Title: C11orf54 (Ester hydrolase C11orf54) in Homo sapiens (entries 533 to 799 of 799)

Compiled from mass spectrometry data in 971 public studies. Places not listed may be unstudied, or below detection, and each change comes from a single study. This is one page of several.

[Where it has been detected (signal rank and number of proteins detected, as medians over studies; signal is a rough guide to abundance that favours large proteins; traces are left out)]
• HL-60 cells  no. 3500 of 5700 (3 studies, 2200 to 3600)
• UT-7 cells  no. 3600 of 5900 (1 study)
• SK-MEL-239 cells  no. 3200 of 4700 (1 study)
• SK-N-BE(2) cells (Homo sapiens with Human alphaherpesvirus 3)  no. 3500 of 5600 (1 study)
• head and neck squamous cell carcinoma tumor  no. 4500 of 9200 (1 study)
• U-937 cells  no. 3700 of 6100 (4 studies, 1900 to 4200)
• patient-derived tumoroids  no. 3900 of 6600 (1 study)
• blastocyst  no. 3600 of 5800 (1 study)
• SaOS-2 cells  no. 4000 of 7000 (1 study)
• MDA-MB-231-LM2 cells  no. 3600 of 5600 (1 study)
• Huh7 cells (Homo sapiens with Severe acute respiratory syndrome coronavirus 2)  no. 3700 of 5900 (2 studies, 2200 to 5200)
• SCaBER cells  no. 3600 of 5400 (1 study)
• PL-21 cells  no. 3700 of 5700 (1 study)
• SKM-1 cells  no. 3800 of 6000 (1 study)
• SUM159PT cells  no. 4000 of 6800 (2 studies, 3600 to 4500)
• pericytes (Homo sapiens with Human immunodeficiency virus 1 with Severe acute respiratory syndrome coronavirus 2)  no. 4000 of 6500 (1 study)
• LS180 cells  no. 5100 of 11000 (1 study)
• pericytes (Homo sapiens with Severe acute respiratory syndrome coronavirus 2)  no. 4000 of 6500 (1 study)
• PLB-985 cells  no. 3800 of 5900 (1 study)
• HUVEC-CS cells  no. 3800 of 5900 (1 study)
• SIG-M5 cells  no. 3800 of 5800 (1 study)
• OCI-AML5 cells  no. 3800 of 5900 (1 study)
• embryonic stem cells  no. 4500 of 8100 (4 studies, 2100 to 6100)
• enteroids  no. 3900 of 6300 (1 study)
• ML-2 cells  no. 3800 of 5800 (1 study)
• mesangial cells  no. 4100 of 6800 (1 study)
• OV81.2 cells  no. 4200 of 7200 (1 study)
• KM12 cells  no. 4100 of 6700 (1 study)
• AC16 cells  no. 4000 of 6500 (2 studies, 3500 to 4600)
• osteoblasts  no. 4200 of 7100 (1 study)
• Huh7 cells (Homo sapiens with MERS coronavirus)  no. 4200 of 6900 (1 study)
• A549 cells (Homo sapiens with Human adenovirus C serotype 5)  no. 3800 of 5600 (1 study)
• germinal vesicle oocytes  no. 3900 of 6000 (1 study)
• pancreatic cancer cells  no. 4000 of 6300 (1 study)
• kidney tubular epithelial cells  no. 4900 of 9200 (1 study)
• iPSC-derived cardiac cells  no. 4200 of 6800 (1 study)
• foreskin fibroblasts  no. 3900 of 6000 (2 studies, 1900 to 6000)
• pericytes  no. 4100 of 6500 (1 study)
• 1321N1 cells  no. 5400 of 11000 (1 study)
• HFFF2 cells  no. 4200 of 6700 (1 study)
• pancreatic neuroendocrine neoplasm  no. 4300 of 7000 (1 study)
• OECM-1 cells  no. 4200 of 6700 (1 study)
• Hep3B2.1-7 cells  no. 4400 of 6600 (1 study)
• JHOC-5 cells  no. 4600 of 6900 (2 studies, 3400 to 5700)
• EA.hy926 cells  no. 5000 of 7900 (2 studies, 4100 to 5800)
• D283 Med cells  no. 5500 of 9600 (1 study)
• SU.86.86 cells  no. 5000 of 7900 (1 study)
• osteosarcoma cells  no. 4900 of 7100 (1 study)
• mammary xenograft tumor (Homo sapiens with Mus musculus)  no. 5300 of 8100 (1 study)
• urothelial cells (Homo sapiens with BK polyomavirus)  no. 5200 of 7500 (1 study)
• SEM cells  no. 5400 of 8100 (1 study)
• KYSE-270 cells  no. 5500 of 8300 (1 study)
• BLM cells  no. 5400 of 7700 (1 study)
• Mast97 cells  no. 5800 of 8700 (1 study)
• SK-MEL-2 cells  no. 5600 of 8000 (1 study)
• PSN1 cells  no. 5900 of 8900 (1 study)
• T-REx-293 cells  no. 6200 of 8900 (1 study)
• embryoid bodies  no. 6500 of 9500 (1 study)

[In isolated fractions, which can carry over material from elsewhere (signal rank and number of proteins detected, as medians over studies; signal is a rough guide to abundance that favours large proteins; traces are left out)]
• seminal plasma, extracellular vesicles  no. 150 of 2200 (1 study)
• colorectal cancer organoids, culture medium  no. 320 of 3700 (1 study)
• MHCC97L cells, culture medium  no. 190 of 1100 (1 study)
• primary hepatocytes, culture medium  no. 180 of 870 (1 study)
• glomerulus, cellular fraction  no. 320 of 2300 (1 study)
• liver, S9 fraction  no. 200 of 850 (1 study)
• hippocampus, lysis buffer extract  no. 600 of 4300 (1 study)
• amniotic fluid, extracellular vesicles  no. 550 of 3400 (1 study)
• LS1034 cells, culture medium  no. 740 of 5700 (1 study)
• COLO 205 cells, culture medium  no. 460 of 2200 (1 study)
• retina, lysis buffer extract  no. 660 of 4400 (1 study)
• urine, extracellular vesicles  no. 490 of 2200 (4 studies, 160 to 630)
• hippocampus, RIPA buffer extract  no. 720 of 4200 (1 study)
• HT-29 cells, culture medium  no. 520 of 2200 (1 study)
• liver, RIPA-soluble fraction  no. 560 of 2200 (1 study)
• fibroblasts, cytosol (Homo sapiens with Murine respirovirus)  no. 960 of 5900 (1 study)
• fibroblasts, cytosol  no. 1000 of 6100 (1 study)
• IMR-90 cells, soluble fraction  no. 1200 of 7100 (1 study)
• pancreatic ductal adenocarcinoma cells, secretome  no. 780 of 3100 (1 study)
• MDA-MB-231 cells, culture medium  no. 780 of 3000 (1 study)
• angular gyrus, sarkosyl-insoluble fraction  no. 910 of 4000 (1 study)
• myotubes, culture medium  no. 730 of 2500 (1 study)
• HCT116 cells, cytoplasm  no. 900 of 3200 (1 study)
• liver, low-speed pellet  no. 1000 of 3600 (1 study)
• SW480 cells, culture medium  no. 1200 of 5100 (1 study)
• retina, RIPA buffer extract  no. 1300 of 4600 (1 study)
• engineered vascular tissue, soluble extract  no. 2100 of 8100 (1 study)

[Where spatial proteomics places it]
• cytosol  U2OS cells, NCI-H1975 cells, HEK293 cells, SGBS adipocytes, SGBS preadipocytes, A549 cells

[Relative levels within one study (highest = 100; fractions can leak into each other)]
• haematopoietic and lymphoid cancer cell lines 100, prostate cancer cell lines 73, large intestine cancer cell lines 72, stomach cancer cell lines 64, down to biliary tract cancer cell lines 15
• T47D cells 100, BT-20 cells 40, HCC1143 cells 37, HCC38 cells 36, down to MCF7 cells 20
• embryoid bodies 100, foreskin fibroblasts 56, embryonic stem cells 45
• T47D cells 100, HCC1937 cells 86, BT-20 cells 66, MDA-MB-415 cells 39, down to MCF7 cells 8
• KG-1a cells 100, SET-2 cells 60, Mono-Mac-6 cells 56, KG-1 cells 48, down to U-937 cells 14
• A375 cells 100, SK-MEL-1 cells 87, G-361 cells 61, SK-MEL-3 cells 56, down to SH-4 cells 31
• COG-LL-394h cells 100, COG-LL-402h cells 97, TALL-104 cells 90, NALL-1 cells 88, down to CCRF-SB cells 31
• COR-L24 cells 100, TT cells 67, SU.86.86 cells 25, KYSE-270 cells 18
• embryonic stem cells 100, foreskin fibroblasts 97, 2102Ep cells 21
• NUGC cells 100, MKN cells 42, HFE cells 26
• PLC/PRF/5 cells 100, Huh7 cells 33, HepG2 cells 30, HuH-1 cells 23, down to PH5CH hepatocytes 4
• K562 cells 100, NCI-H2030 cells 65, NCI-H1975 cells 65, Jurkat cells 54, down to MCF7 cells 11
• Panc 10.05 cells 100, SW1990 cells 77, PANC-1 cells 76, AsPC-1 cells 63, down to MIA PaCa-2 cells 19
• LNCaP cells 100, HepG2 cells 88, RKO cells 19, Jurkat cells 17, down to MCF7 cells 4
• PLC/PRF/5 cells 100, Huh7 cells 33, HepG2 cells 30, HuH-1 cells 23, down to PH5CH cells 4
• NCI-H23 cells culture medium 100, NCI-H1975 cells culture medium 32, NCI-H1437 cells culture medium 23
• CaOV3 cells 100, KURAMOCHI cells 76, OVSAHO cells 61, SK-OV-3 cells 30, down to ES-2 cells 7
• fractions of neural stem cells: cytosol 100, whole 81, nucleus 28

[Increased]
• 22Rv1 prostate cancer cells vs benign RWPE-1 cells, both in MEM, in human 22Rv1 prostate cancer cells vs human RWPE-1 benign prostate epithelial cells: 1.9× (n=3)
• vemurafenib (24 h) vs untreated, in human A375 melanoma cells: 2.1× (n=3)
• gefitinib (48 h) vs untreated, both with control siRNA, in human A431 epidermoid carcinoma cells: 1.5× (n=3)
• actinomycin D + nutlin-3a vs untreated, in human A549 lung carcinoma cells (lysate): 1.9× (n=3)
• PR8 wild-type influenza A virus infection vs mock, in human A549 cells: 1.7× (n=6)
• 4 Gy ionizing radiation vs unirradiated, both PRDX6 knockdown, in human A549 lung carcinoma cells: 2.4× (n=3)
• PRDX6 knockdown vs control siRNA, both with 4 Gy ionizing radiation, in human A549 lung carcinoma cells: 1.6× (n=3)
• SARS-CoV-2 infection (24 h) vs mock, in human Calu-3 cells: 2× (n=3)
• day 25 vs day 0 of differentiation, in human cerebral organoids derived from stem cells: 1.9× (n=4)
• day 43 vs day 0 of differentiation, in human cerebral organoids derived from stem cells: 2.6× (n=4)
• day 70 vs day 0 of differentiation, in human cerebral organoids derived from stem cells: 2.5× (n=4)
• day 120 vs day 0 of differentiation, in human cerebral organoids derived from stem cells: 3× (n=4)
• cortical organoids (IDMA medium) vs undifferentiated iPSCs, in 10-week cortical organoids differentiated from human induced pluripotent stem cells vs human induced pluripotent stem cells (UCLiOO017-A-1 line): quantified only in IDMA organoid (n=3)
• cortical organoids (BrainPhys medium) vs undifferentiated iPSCs, in 10-week cortical organoids differentiated from human induced pluripotent stem cells vs human induced pluripotent stem cells (UCLiOO017-A-1 line): quantified only in BrainPhys organoid (n=3)
• rosiglitazone vs solvent control, in adipocytes differentiated in culture from stromal vascular fraction cells of human subcutaneous adipose tissue: 2× (n=7)
• embryoid body differentiation vs undifferentiated stem cells, in embryoid bodies differentiated from human H9 embryonic stem cells vs human H9 embryonic stem cells: 2.1× (n=3)
• embryoid body differentiation vs undifferentiated stem cells, in embryoid bodies differentiated from human HS980 embryonic stem cells vs human HS980 embryonic stem cells: 1.6× (n=3)
• hydrocortisone (2.75 µM, 48 h) vs vehicle, in human H1944 lung adenocarcinoma cells grown after hormone deprivation: 2.1× (n=3)
• gefitinib-resistant HCC827/GR vs parental HCC827, in human HCC827 lung adenocarcinoma cells: 3.1× (n=3)
• FLAG-UPF3A overexpression vs wild type, in human HEK293 cells: quantified only in UPF3A overexpression (n=4)
• MRPS31 knockout vs wild type, in human HEK293 cells: 2.2× (n=4)
• COX6B1 knockout vs wild type, in human HEK293 cells: 1.6× (n=3)
• chronic heat stress 39 °C for 4 days vs 37 °C, Hsp90α knockout, in human HEK293T cells: 1.8× (n=3)
• ATP5PD knockout vs wild type, in human HEK293T cells: 1.9× (n=3)
• PHD2 and GSTP1 double knockout vs control, in human HT29 colorectal cancer cells: 2.4× (n=3)
• day 7 vs day 0 of differentiation, in human imBMEP-A immortalized bone marrow erythroid progenitor cells: 3.7× (n=8)
• serum starvation (0.01% FBS, 1 day) vs complete medium, in proliferative early-passage human IMR90 lung fibroblasts: 1.9× (n=3)
• induced hepatocytes vs iPSCs, both control, in induced hepatocytes differentiated from human iPSCs in culture vs human induced pluripotent stem cells: 6.2× (n=5)
• day 4 vs day 0 of neuronal differentiation, in H9 human embryonic stem cells differentiating into induced neurons by NGN2 induction: 2.1× (n=2)
• day 6 vs day 0 of neuronal differentiation, in H9 human embryonic stem cells differentiating into induced neurons by NGN2 induction: 2.3× (n=2)
• day 8 vs day 0 of neuronal differentiation, in H9 human embryonic stem cells differentiating into induced neurons by NGN2 induction: 3.4× (n=2)
• day 10 vs day 0 of neuronal differentiation, in H9 human embryonic stem cells differentiating into induced neurons by NGN2 induction: 3.2× (n=2)
• day 12 vs day 0 of neuronal differentiation, in H9 human embryonic stem cells differentiating into induced neurons by NGN2 induction: 3.1× (n=2)
• 9 days of differentiation vs undifferentiated iPSCs, in human iPSC-derived NGN2-induced glial-free excitatory neurons (igNeurons) differentiated from iPSCs: 1.7× (n=3)
• FAM134C-GFP rescue vs double knockout without rescue, in human H9 embryonic stem cell-derived induced neurons at day 12 of differentiation: 1.7× (n=3)
• day 7 of neuronal induction vs undifferentiated iPSCs, in human iPSC-derived cells carrying doxycycline-inducible NGN2, cultured feeder-free: 1.8× (n=3)
• pro-fibrotic conditions (no bFGF, higher seeding density) vs control (bFGF), in decellularized extracellular matrix deposited by iPSC-derived cardiac fibroblasts: 2.7× (n=3)
• day 17 of differentiation vs day 0, in human induced pluripotent stem cells differentiated into keratinocytes in culture: 1.6× (n=5)
• day 17 of differentiation vs day 0 iPSCs, in human Ff-I01 iPSCs differentiated into hepatocyte-like cells in 2D culture: 5.8× (n=2)
• day 21 of differentiation vs day 0 iPSCs, in human Ff-I01 iPSCs differentiated into hepatocyte-like cells in 2D culture: 18× (n=3)
• basal-out suspension culture vs Matrigel culture, both in differentiation medium for 6 days, in human jejunal enteroids derived from adult stem cells: 2× (n=4)
• apical-out suspension culture vs Matrigel culture, both in differentiation medium for 6 days, in human jejunal enteroids derived from adult stem cells: 4× (n=4)
• chronic BRAF-inhibitor resistant vs parental, both DMSO-treated, in human K029A melanoma cells: 1.7× (n=3)
• differentiation day 1 (24 h) vs proliferating myoblasts (day -1), in immortalized human KM155C25 skeletal muscle satellite cells: 1.7× (n=3)
• differentiation day 2 (48 h) vs proliferating myoblasts (day -1), in immortalized human KM155C25 skeletal muscle satellite cells: 1.8× (n=3)
• differentiation day 3 (72 h) vs proliferating myoblasts (day -1), in immortalized human KM155C25 skeletal muscle satellite cells: 2× (n=3)
• differentiation day 4 (96 h) vs proliferating myoblasts (day -1), in immortalized human KM155C25 skeletal muscle satellite cells: 2.1× (n=3)
• hepatocellular carcinoma vs intrahepatic cholangiocarcinoma on normal liver, in fresh-frozen tumour tissue from patients with liver or bile duct cancers: 23× (n=6)
• apalutamide-resistant vs parental, in human LNCaP prostate cancer cells grown as 3D organoids in matrix: 2× (n=4)
• LNCaP prostate cancer cells vs benign RWPE-1 cells, both in MEM, in human LNCaP prostate cancer cells vs human RWPE-1 benign prostate epithelial cells: 3× (n=3)
• day 15 of differentiation vs day 0, wild type, in human LUHMES cells differentiated towards neurons in culture: 1.6× (n=3)
• FGF2 (24 h) vs control, in human MCF-7 breast cancer cells: 1.6× (n=3)
• long-term estrogen-deprived (LTED) cells in their own estrogen-free medium vs parental cells in normal medium, in human MCF7 breast cancer cells: 1.5× (n=3)
• long-term estrogen deprivation vs parental regular medium, in human MCF7 breast cancer cells: 1.9× (n=3)
• palbociclib (7 days) vs DMSO, in serum-containing medium, in human MDA-MB-231 breast cancer cells: 1.4× (n=2)
• palbociclib (7 days) vs DMSO, serum-free medium for the last 24 h, in human MDA-MB-231 breast cancer cells: 1.5× (n=3)
• palbociclib (7 days) vs DMSO, in serum-free culture medium of human MDA-MB-231 breast cancer cells: 1.4× (n=3)
• MDA-MB-231 triple-negative breast cancer cells vs non-tumorigenic MCF-10A cells, in human MDA-MB-231 breast cancer cells vs human MCF-10A breast epithelial cells: 2.2× (n=9)
• doxycycline-induced EWSR1-FLI1 knockdown vs untreated, in human MHH-ES-1 Ewing sarcoma cells with doxycycline-inducible EWSR1-FLI1 shRNA: 1.6× (n=3)
• day 10 vs day 1 of differentiation, with IGF1, in primary human myotubes differentiated in culture from skeletal muscle myoblasts in serum-free medium: 1.5× (n=4)
• day 21 neural stem cells vs day 0 iPSCs, in 3D neural stem cell spheroids derived from human SBAD2 iPSCs by neural induction vs human SBAD2 induced pluripotent stem cells: 2.2× (n=5)
• RMC-7977 (168 h) vs DMSO, in human PANC-1 pancreatic cancer cells: 1.9× (n=3)
• day 59 duct-like organoids vs day 13 pancreatic progenitors, in pancreatic cells differentiated in vitro from human embryonic stem cell line HUES8: 1.6× (n=3)
• PC3 prostate cancer cells vs benign RWPE-1 cells, both in MEM, in human PC3 prostate cancer cells vs human RWPE-1 benign prostate epithelial cells: 2.3× (n=3)
• STAU1 knockdown vs control, in human RD embryonal rhabdomyosarcoma cells: 1.7× (n=3)
• day 8 vs day 0 of neuronal induction, 2D culture, in human ReNcell neural stem cells differentiated into neurons: 2× (n=2)
• day 18 vs day 0 of neuronal induction, 2D culture, in human ReNcell neural stem cells differentiated into neurons: 1.8× (n=2)
• differentiated vs undifferentiated, wild type, in human SH-SY5Y neuroblastoma cells: 1.9× (n=3)
• differentiation for 10 days vs undifferentiated, wild type, in human SH-SY5Y neuroblastoma cells: 2.2× (n=3)
• abrocitinib 4 weeks vs before treatment, lesional skin, in skin tape strips from adults with moderate-to-severe atopic dermatitis, abrocitinib arm: 3× (n=11)
• synovial sarcoma vs undifferentiated pleomorphic sarcoma, in formalin-fixed paraffin-embedded soft tissue sarcoma tumours from patients: 1.6× (n=8)
• 4 days vs 0 min of differentiation, in human pluripotent stem cells differentiating into cerebral organoids: 1.4× (n=4)
• 8 days vs 0 min of differentiation, in human pluripotent stem cells differentiating into cerebral organoids: 1.8× (n=4)
• postoperative leakage vs no leakage, day 1 after surgery, in postoperative abdominal drain fluid from patients after pancreatic surgery: 2.1× (n=14)
• postoperative leakage vs no leakage, day 3 after surgery, in postoperative abdominal drain fluid from patients after pancreatic surgery: 1.7× (n=14)
• PMA-differentiated M0 macrophages vs undifferentiated THP-1 monocytes, in PMA-differentiated human THP-1 macrophages vs human THP-1 cells: 2× (n=3)
• CPSF6 knockdown vs non-silencing control, both at 37 °C, in human U-2 OS osteosarcoma cells: 1.6× (n=4)
• CPSF6 knockdown vs non-silencing control, both at 32 °C, in human U-2 OS osteosarcoma cells: 1.7× (n=4)

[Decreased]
• PRDX6 knockdown vs control siRNA, in human A549 lung carcinoma cells: 1.7× (n=3)
• EBV infection (2 days) vs uninfected, in primary B cells isolated from human peripheral blood and cultured: 1.4× (n=3)
• EBV infection (4 days) vs uninfected, in primary B cells isolated from human peripheral blood and cultured: 2.6× (n=3)
• EBV infection (7 days) vs uninfected, in primary B cells isolated from human peripheral blood and cultured: 3× (n=3)
• EBV infection (14 days) vs uninfected, in primary B cells isolated from human peripheral blood and cultured: 2.7× (n=3)
• EBV infection (28 days) vs uninfected, in primary B cells isolated from human peripheral blood and cultured: 2.2× (n=3)
• ancestral SARS-CoV-2 (7 days) vs UV-inactivated ancestral virus, in human Calu-3 lung adenocarcinoma cells: 1.6× (n=3)
• ancestral SARS-CoV-2 (7 days) vs not infected, in human Calu-3 lung adenocarcinoma cells: 1.6× (n=3)
• alpha variant SARS-CoV-2 (7 days) vs not infected, in human Calu-3 lung adenocarcinoma cells: 1.8× (n=3)
• 96 h after BCR stimulation vs before stimulation, in primary chronic lymphocytic leukemia B cells from peripheral blood of patients, cultured ex vivo: 2× (n=6)
• colorectal adenocarcinoma vs matched benign colonic mucosa, in colorectal adenocarcinoma tissue of colorectal cancer patients vs colonic mucosa of colorectal cancer patients: 1.6× (n=15)
• neoplastic parenchyma vs histologically healthy acinar parenchyma, in microdissected parenchymal regions of pancreas from pancreatic ductal adenocarcinoma patients: 1.6× (n=9)
• TM9SF2 knockdown vs non-targeting shRNA control, in human H460 lung cancer cells: 1.6× (n=3)
• HNF4A DNA-binding domain deletion vs wild type, at day 16, in immature hepatocytes (day 16 of differentiation) derived from human embryonic stem cells: 2.4× (n=4)
• serum-free substitute vs fetal bovine serum at seeding, 1 week culture, in 3D spheroids of primary human hepatocytes: 2.1× (n=4)
• HCMV infection (72 h) vs mock, in wild-type cells, in human HFF-1 foreskin fibroblasts: 1.6× (n=4)
• MG132 (from 2 h after infection) vs no MG132, in vaccinia virus infection at 12 h, in human HFFF-TERT fibroblasts: 1.5× (n=3)
• MERS-CoV infection (24 h) vs mock, in human Huh7 hepatoma cells: 1.6× (n=3)
• ATG12 knockout vs wild type, in day-12 induced neurons derived from human H9 embryonic stem cells: 1.4× (n=3)
• iPSC 201B7 vs parental dermal fibroblasts, in human induced pluripotent stem cells 201B7 vs human dermal fibroblasts HDF1388 in culture: 1.8× (n=3)
• aneurysm tissue without thrombus vs control aorta, in infrarenal abdominal aorta tissue from human adults: 8.5× (n=5)
• lesional psoriasis skin vs healthy control skin, in laser-microdissected inner epidermis (excluding stratum corneum) of human skin biopsies: 1.8× (n=8)
• passage 0 vs day 17 of differentiation, in human induced pluripotent stem cells differentiated into keratinocytes in culture: 2.5× (n=5)
• HSV-1 (MOI 1, 5 days) vs mock infection, in human iPSC-derived (KOLF2.1J) neurons differentiated for 21 days: 1.6× (n=3)
• day 7 of differentiation vs day 0 iPSCs, in human Ff-I01 iPSCs differentiated into hepatocyte-like cells in 2D culture: 1.6× (n=3)
• day 9 of differentiation vs day 0 iPSCs, in human Ff-I01 iPSCs differentiated into hepatocyte-like cells in 2D culture: 1.7× (n=3)
• day 11 of differentiation vs day 0 iPSCs, in human Ff-I01 iPSCs differentiated into hepatocyte-like cells in 2D culture: 1.7× (n=3)
• chromophobe renal cell carcinoma tumour vs adjacent healthy kidney tissue, in adjacent non-tumour kidney tissue from patients with chromophobe renal cell carcinoma: 16× (n=10)
• polyomavirus BK nephropathy vs stable graft function control, in formalin-fixed paraffin-embedded kidney transplant biopsies from patients: 5× (n=5, technical repeats)
• diabetic kidney disease vs non-diseased kidney, in formalin-fixed paraffin-embedded kidney explant tissue from humans: 2× (n=5)
• hepatocellular carcinoma tumor vs adjacent non-tumor tissue, in liver tissue from patients with hepatocellular carcinoma: 2.8× (n=124)
• lymphocyte-rich hepatocellular carcinoma vs adjacent normal tissue, in formalin-fixed paraffin-embedded liver tissue from patients with hepatocellular carcinoma: 2× (n=13)
• hepatocellular carcinoma tumor vs adjacent non-tumorous liver, in immune cell-depleted cell pellets (tumor, hepatocyte and stromal cells) from liver tissue of patients with hepatocellular carcinoma: 4.3× (n=29)
• severe alcohol-related hepatitis vs healthy liver, in RIPA-soluble protein fraction of human liver tissue: 2.1× (n=11)
• squamous cell carcinoma vs adenocarcinoma, in early-stage non-small cell lung cancer tumours: 1.5× (n=32)
• large cell carcinoma vs adenocarcinoma, in early-stage non-small cell lung cancer tumours: 1.3× (n=22)
• co-culture with MDA-MB-231 cells (24 h, Transwell) vs culture alone, in human MCF7 breast cancer cells: 1.3× (n=3)
• KANSL2 overexpression vs empty-vector control, in human NCI-H929 multiple myeloma cells: 1.5× (n=4)
• acinar cell carcinoma vs normal, in formalin-fixed paraffin-embedded pancreas tissue from people: 2.9× (n=9)
• pancreatoblastoma vs normal, in formalin-fixed paraffin-embedded pancreas tissue from people: 2.6× (n=9)
• pancreatic ductal adenocarcinoma vs normal, in formalin-fixed paraffin-embedded pancreas tissue from people: 2.9× (n=9)
• 5 uM brequinar (24 h) vs DMSO, in human PaTu-8902 pancreatic cancer cells: 1.4× (n=3)
• 500 nM brequinar (7 days) vs DMSO, in human PaTu-8902 pancreatic cancer cells: 1.7× (n=3)
• 5 uM brequinar (24 h) vs DMSO, in human PaTu-8988T pancreatic cancer cells: 1.3× (n=3)
• signet ring carcinoma cells vs non-cancerous epithelial cells, in laser-microdissected cells from formalin-fixed prostate tissue of a patient with signet ring cell carcinoma: 2.3× (n=3)
• 48 h after enzymatic dissociation vs undissociated monolayer, in human induced pluripotent stem cell-derived retinal pigment epithelium monolayers: 1.4× (n=3)
• enlarged cells vs contact-inhibited cells, both in palbociclib for 6 days, in human RPE1 cells arrested in G1 with palbociclib: 1.4× (n=3)
• 7 days after wounding vs 1 day after wounding, in full-thickness skin biopsies from leg wounds of healthy older adults: 1.5× (n=14)
• squamous cell carcinoma vs basal cell carcinoma, in tumour interstitial fluid from human skin tumour biopsies: 2.2× (n=7)
• 32 °C vs 37 °C in non-silencing control cells, in human U-2 OS osteosarcoma cells: 1.8× (n=4)
• 32 °C vs 37 °C in CPSF6 knockdown cells, in human U-2 OS osteosarcoma cells: 1.7× (n=4)
• TBXT-inhibiting DARPin D4 vs control DARPin E3_5, both with non-targeting sgRNA, in human UM-Chor1 chordoma cells expressing Cas9: 1.6× (n=3)
• CKD stage 3 vs healthy controls, in urine of adult people: 4.3× (n=6)
• CKD stage 5 vs healthy controls, in urine of adult people: 8.3× (n=6)
• CKD stage 5 vs CKD stage 1, in urine of adult people: 4.5× (n=9)

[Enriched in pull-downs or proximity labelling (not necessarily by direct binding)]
• 3D spheroids (tumor-initiating cell enriched) vs 2D culture, in human L3.6sl pancreatic cancer cells: 1.7× (n=2)
• 3D spheres enriched for cancer stem cells vs adherent 2D culture, in primary high-grade serous ovarian cancer cells derived from patient ascites and cultured ex vivo: 1.9× (n=10)

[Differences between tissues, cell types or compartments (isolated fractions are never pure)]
• late vs early endosomes, infected without amphotericin B, in Homo sapiens A549 cells: 3.6× higher (n=3)
• primary adipocytes vs stromal vascular fraction, in Homo sapiens: 1.6× higher (n=7)
• density fraction 4 (endo-lysosomal-enriched EVs) vs fraction 1 (plasma membrane-enriched EVs), in extracellular vesicles isolated by density gradient from postmortem brain tissue of individuals with Alzheimer's disease: 3× lower (n=8)
• density fraction 8 vs fraction 1, in extracellular vesicles isolated by density gradient from postmortem brain tissue of individuals with Alzheimer's disease: 6.1× lower (n=5)
• CAF secretome vs colorectal cancer cell secretome, in Homo sapiens culture medium: 1.4× lower (n=9)
• nucleus vs cytosol, resting cells, in Homo sapiens CD4+ T cells: 6.6× lower (n=3)
• membrane/organelle fraction vs cytosol, resting cells, in Homo sapiens CD4+ T cells: 4.2× lower (n=3)
• isolated cerebral vessels vs bulk cortical tissue, in cortical brain tissue of healthy adult humans: 5.9× lower (n=4)
• HCT116 vs HCT15 cells, both with BSA vehicle, in Homo sapiens: 2.8× lower (n=6)
• HepG2 cells vs PH5CH hepatocytes, in Homo sapiens: 7.8× higher (n=3)
• HLE cells vs PH5CH hepatocytes, in Homo sapiens: 3.6× higher (n=3)
• KURAMOCHI vs NIHOVCAR3 cells, in Homo sapiens: 2.7× higher (n=6)
• liver sinusoidal endothelial cells vs hepatocytes, in Homo sapiens: 90× lower (n=3)
• nucleus vs whole cell input, in human neural stem cells: 2.3× lower (n=4)
• nucleus vs cytosol, in human neural stem cells: 3.2× lower (n=4)
• hSYN1::dTomato+ neurons vs SOX2::EGFP+ progenitors at day 40, in Homo sapiens: 1.3× lower (n=3)
• ductal organoids vs exocrine tissue, in Homo sapiens: 3.2× lower (n=2)
• islets vs exocrine tissue, non-pregnant, in Homo sapiens: 2.4× lower (n=6)
• PC3 vs 22RV1 cells, both vehicle controls in full medium, in Homo sapiens: 3.4× lower (n=2)
• skull vs pelvis, in Homo sapiens: 1.5× higher (n=15)
• small extracellular vesicles vs cell lysate, in human SW480 colorectal cancer cells: 2.6× higher (n=3)
• large extracellular vesicles vs cell lysate, in human SW480 colorectal cancer cells: 2.6× higher (n=3)
• small membrane-bound remnants vs cell lysate, in human SW480 colorectal cancer cells: 1.9× higher (n=3)
• small extracellular vesicles vs cell lysate, in human SW620 colorectal cancer cells: 1.8× higher (n=3)
• large extracellular vesicles vs cell lysate, in human SW620 colorectal cancer cells: 2.2× higher (n=3)
• fibroblast-like synoviocytes vs mesenchymal stromal cells, in Homo sapiens: 1.6× higher (n=5)

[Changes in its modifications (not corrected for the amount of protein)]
• K174 acetylation (Q9H0W9): HDAC3 knockout with catalytically inactive HDAC3 vs wild type, in human HAP1 cells: 1.4× lower (n=3)
• K194 acetylation (Q9H0W9): HDAC3 knockout with catalytically inactive HDAC3 vs wild type, in human HAP1 cells: 1.6× lower (n=3)